## Schizosaccharomyces pombe SPAC922.04, Uncharacterized protein C922.04 [Q9URX2]

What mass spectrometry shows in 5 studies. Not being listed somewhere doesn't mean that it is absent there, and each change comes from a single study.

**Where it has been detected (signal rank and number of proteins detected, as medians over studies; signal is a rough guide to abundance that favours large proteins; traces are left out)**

* cultured cells	no. 630 of 2300 (3 studies, 620 to 1300)

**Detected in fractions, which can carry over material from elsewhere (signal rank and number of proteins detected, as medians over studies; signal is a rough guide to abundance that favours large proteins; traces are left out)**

* cultured cells, culture medium	no. 7 of 2800 (1 study)

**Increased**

* Schizosaccharomyces pombe whole-cell lysates; phosphate-free medium for 8 h vs before starvation: 1.5-fold
* Schizosaccharomyces pombe whole-cell lysates; phosphate-free medium for 12 h vs before starvation: 1.7-fold
* Schizosaccharomyces pombe whole-cell lysates; phosphate-free medium for 24 h vs before starvation: 1.8-fold
* culture medium of Schizosaccharomyces pombe cells grown in defined synthetic medium for 12 h; phosphate starvation for 12 h vs phosphate-replete medium: 3.6-fold (n=3)